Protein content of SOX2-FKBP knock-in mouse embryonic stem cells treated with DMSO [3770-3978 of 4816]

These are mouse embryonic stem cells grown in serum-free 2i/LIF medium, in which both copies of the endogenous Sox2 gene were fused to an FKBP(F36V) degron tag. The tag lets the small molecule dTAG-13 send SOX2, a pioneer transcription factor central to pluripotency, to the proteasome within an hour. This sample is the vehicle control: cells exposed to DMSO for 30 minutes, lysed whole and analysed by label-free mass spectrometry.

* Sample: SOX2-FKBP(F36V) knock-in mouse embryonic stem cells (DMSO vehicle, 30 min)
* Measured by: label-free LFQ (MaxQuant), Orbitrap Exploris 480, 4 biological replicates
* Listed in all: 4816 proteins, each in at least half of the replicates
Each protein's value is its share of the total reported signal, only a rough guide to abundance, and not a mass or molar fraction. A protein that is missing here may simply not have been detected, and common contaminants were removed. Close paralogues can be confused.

rank	symbol	accession	abundance (ppm)	found_in
3770	Stag2	O35638	20	4/4
3771	Ccdc88a	Q5SNZ0	20	4/4
3772	Dnajc16	Q80TN4	20	4/4
3773	Exoc6b	A6H5Z3	20	4/4
3774	Gsk3a	Q2NL51	20	4/4
3775	Galnt1	O08912	20	4/4
3776	Slc23a2	Q9EPR4	20	4/4
3777	Suds3	Q8BR65	20	4/4
3778	Mrps2	Q924T2	20	3/4
3779	Lnpk	Q7TQ95	20	4/4
3780	Cenpp	Q9CZ92	20	3/4
3781	Nuf2	Q99P69	20	4/4
3782	Strn	O55106	20	4/4
3783	Tsc2	Q61037	20	4/4
3784	Lrba	Q9ESE1	20	4/4
3785	Dpp7	Q9ET22	20	4/4
3786	Sos1	Q62245	20	4/4
3787	Fbxo30	Q8BJL1	20	3/4
3788	Ccnk	O88874	20	4/4
3789	Prpf18	Q8BM39	20	4/4
3790	Fxyd6	Q9D164	20	3/4
3791	Mnd1	Q8K396	20	4/4
3792	Znf687	Q9D2D7	20	3/4
3793	Surf2	P09926	20	4/4
3794	Smg9	Q9DB90	20	4/4
3795	Aurka	P97477	20	4/4
3796	Phf23	Q8BSN5	20	4/4
3797	Arhgap12	Q8C0D4	20	4/4
3798	Ube2f	Q9CY34	20	3/4
3799	Kti12	Q9D1R2	20	4/4
3800	Trim27	Q62158	20	4/4
3801	Taf1	Q80UV9	20	3/4
3802	Tubgcp3	P58854	20	4/4
3803	Aplf	Q9D842	20	3/4
3804	Cog3	Q8CI04	20	4/4
3805	Tmed4	Q8R1V4	20	4/4
3806	Znhit6	Q3UFB2	20	4/4
3807	Naxd	Q9CZ42	20	4/4
3808	Haus8	Q99L00	20	4/4
3809	Selenof	Q9ERR7	20	2/4
3810	Aptx	Q7TQC5	20	4/4
3811	Ipo8	Q7TMY7	20	4/4
3812	Cep131	Q62036	20	4/4
3813	Fbxl19	Q6PB97	20	4/4
3814	Q9CWU4	Q9CWU4	20	4/4
3815	Anapc11	Q9CPX9	20	3/4
3816	Prkcd	P28867	20	4/4
3817	Pnisr	A2AJT4	20	4/4
3818	Rab34	Q64008	20	3/4
3819	Phaf1	Q922R1	20	4/4
3820	Sgf29	Q9DA08	20	4/4
3821	Gpalpp1	Q69ZC8	20	4/4
3822	Fam76a	Q922G2	20	4/4
3823	Ogfod1	Q3U0K8	19	3/4
3824	Ccdc51	Q3URS9	19	4/4
3825	Wfdc2	Q9DAU7	19	4/4
3826	Pde12	Q3TIU4	19	4/4
3827	Ing1	Q9QXV3	19	3/4
3828	Syap1	Q9D5V6	19	4/4
3829	Dicer1	Q8R418	19	4/4
3830	Asrgl1	Q8C0M9	19	4/4
3831	Rwdd1	Q9CQK7	19	3/4
3832	Gnas	Q6R0H7	19	4/4
3833	Dtd1	Q9DD18	19	4/4
3834	Ppp2r5a	Q6PD03	19	4/4
3835	Snupn	Q80W37	19	4/4
3836	Ddrgk1	Q80WW9	19	4/4
3837	Iscu	Q9D7P6	19	4/4
3838	Mrpl41	Q9CQN7	19	4/4
3839	Q6PIU9	Q6PIU9	19	4/4
3840	Zc3h8	Q9JJ48	19	4/4
3841	Lrrfip2	Q91WK0	19	4/4
3842	Mink1	Q9JM52	19	2/4
3843	Thada	A8C756	19	4/4
3844	Dusp12	Q9D0T2	19	4/4
3845	Uap1	Q91YN5	19	4/4
3846	Lpcat3	Q91V01	19	3/4
3847	Sephs2	P97364	19	4/4
3848	Ppp1r12c	Q3UMT1	19	4/4
3849	Them6	Q80ZW2	19	3/4
3850	Ddx31	Q6NZQ2	19	4/4
3851	Aebp2	Q9Z248	19	4/4
3852	Hjurp	Q6PG16	19	4/4
3853	Dock7	Q8R1A4	19	4/4
3854	Etv5	Q9CXC9	19	4/4
3855	Ncapd3	Q6ZQK0	19	4/4
3856	Tbc1d10a	P58802	19	4/4
3857	Dctn5	Q9QZB9	19	4/4
3858	Slc9a1	Q61165	19	3/4
3859	Kmt2d	Q6PDK2	19	4/4
3860	Sh3bp5l	Q99LH9	19	3/4
3861	Mgat2	Q921V5	19	4/4
3862	Gabpb2	P81069	19	4/4
3863	Fah	P35505	19	4/4
3864	Rbm47	Q91WT8	19	4/4
3865	Wipi2	Q80W47	19	3/4
3866	Elmo1	Q8BPU7	19	4/4
3867	Atg13	Q91YI1	19	4/4
3868	Wdr73	Q9CWR1	19	4/4
3869	Bard1	O70445	19	4/4
3870	Golm2	Q6P2L7	19	4/4
3871	Ambra1	A2AH22	19	3/4
3872	Tgoln1/Tgoln2	Q62313	19	3/4
3873	Tbc1d23	Q8K0F1	19	4/4
3874	Ap3s1	Q9DCR2	19	3/4
3875	Rpia	P47968	19	3/4
3876	Morc1	Q9WVL5	19	4/4
3877	Chd1l	Q9CXF7	19	4/4
3878	Pip4p2	Q9CZX7	19	4/4
3879	Sipa1l2	Q80TE4	19	4/4
3880	Ttk	P35761	19	4/4
3881	Usf2	Q64705	19	4/4
3882	Gpbp1	Q6NXH3	19	3/4
3883	Galnt7	Q80VA0	19	3/4
3884	Cog2	Q921L5	19	4/4
3885	Brwd1	Q921C3	19	4/4
3886	Ttf1	Q62187	19	4/4
3887	Klf13	Q9JJZ6	19	4/4
3888	Vps37a	Q8CHS8	19	4/4
3889	Znf451	Q8C0P7	19	4/4
3890	Spdl1	Q923A2	19	4/4
3891	Grtp1	Q9D3N8	19	4/4
3892	Dlg3	P70175	18	4/4
3893	Amotl2	Q8K371	18	4/4
3894	Retreg3	Q9CQV4	18	4/4
3895	Nudt3	Q9JI46	18	3/4
3896	Haus3	Q8QZX2	18	4/4
3897	Bub1	O08901	18	4/4
3898	Prpf39	Q8K2Z2	18	4/4
3899	Kdm4a	Q8BW72	18	4/4
3900	Pofut2	Q8VHI3	18	4/4
3901	Xrn1	P97789	18	4/4
3902	Tsen2	Q6P7W5	18	4/4
3903	Mis18bp1	Q80WQ8	18	4/4
3904	Eya3	P97480	18	4/4
3905	Selenot	P62342	18	2/4
3906	Mrpl24	Q9CQ06	18	3/4
3907	Zyg11b	Q3UFS0	18	3/4
3908	Ufl1	Q8CCJ3	18	4/4
3909	Itgav	P43406	18	4/4
3910	Clasrp	Q8CFC7	18	4/4
3911	Brms1l	Q3U1T3	18	4/4
3912	Slc25a15	Q9WVD5	18	4/4
3913	Bcl7b	Q921K9	18	2/4
3914	Mme	Q61391	18	4/4
3915	Cbll1	Q9JIY2	18	4/4
3916	Adam17	Q9Z0F8	18	4/4
3917	Sun2	Q8BJS4	18	4/4
3918	Lsm14b	Q8CGC4	18	4/4
3919	Aen	Q9CZI9	18	4/4
3920	Epc2	Q8C0I4	18	3/4
3921	Dsn1	Q9CYC5	18	4/4
3922	Snap47	Q8R570	18	3/4
3923	Cdt1	Q8R4E9	18	3/4
3924	Zscan21	Q07231	18	4/4
3925	Anapc2	Q8BZQ7	18	3/4
3926	Nkrf	Q8BY02	18	4/4
3927	Cuedc2	Q9CXX9	18	4/4
3928	Agap3	Q8VHH5	18	4/4
3929	Cept1	Q8BGS7	18	4/4
3930	Sfxn3	Q91V61	18	4/4
3931	Ddhd2	Q80Y98	18	4/4
3932	Itfg2	Q91WI7	18	4/4
3933	Prkdc	P97313	18	4/4
3934	Q5XFZ0	Q5XFZ0	18	4/4
3935	Polr2m	Q6P6I6	18	4/4
3936	Mastl	Q8C0P0	18	4/4
3937	Slc6a8	Q8VBW1	18	4/4
3938	Crbn	Q8C7D2	18	3/4
3939	Acss2	Q9QXG4	18	4/4
3940	Atf7ip	Q7TT18	18	4/4
3941	Rfk	Q8CFV9	18	2/4
3942	Coq5	Q9CXI0	18	4/4
3943	Ror2	Q9Z138	18	4/4
3944	Oxnad1	Q8VE38	18	4/4
3945	Ibtk	Q6ZPR6	18	4/4
3946	Anxa5	P48036	18	4/4
3947	Cactin	Q9CS00	18	4/4
3948	Ctps2	P70303	18	3/4
3949	Nsmce1	Q9D720	18	4/4
3950	Mcat	Q8R3F5	18	4/4
3951	Prcp	Q7TMR0	18	2/4
3952	Coprs	Q9CQ13	18	4/4
3953	Mboat7	Q8CHK3	18	3/4
3954	Ndufaf2	Q59J78	17	4/4
3955	Vps51	Q3UVL4	17	4/4
3956	Ranbp17	Q99NF8	17	4/4
3957	Znf385a	Q8VD12	17	4/4
3958	Mtrr	Q8C1A3	17	4/4
3959	Yeats4	Q9CR11	17	4/4
3960	Oplah	Q8K010	17	3/4
3961	Dcxr	Q91X52	17	4/4
3962	Kctd15	Q8K0E1	17	3/4
3963	Wdr59	Q8C0M0	17	4/4
3964	Tjap1	Q9DCD5	17	3/4
3965	Vps33b	P59016	17	4/4
3966	Pole4	Q9CQ36	17	4/4
3967	rp9	P97762	17	3/4
3968	Keap1	Q9Z2X8	17	4/4
3969	Dppa2	Q9CWH0	17	3/4
3970	Mbtd1	Q6P5G3	17	4/4
3971	Brpf1	B2RRD7	17	4/4
3972	Mark3	Q03141	17	4/4
3973	Dctn3	Q9Z0Y1	17	4/4
3974	Man2c1	Q91W89	17	4/4
3975	Htra2	Q9JIY5	17	3/4
3976	Mrpl54	Q9CPW3	17	3/4
3977	Rnaset2b/Rnaset2a	C0HKG6	17	4/4
3978	Map3k7	Q62073	17	4/4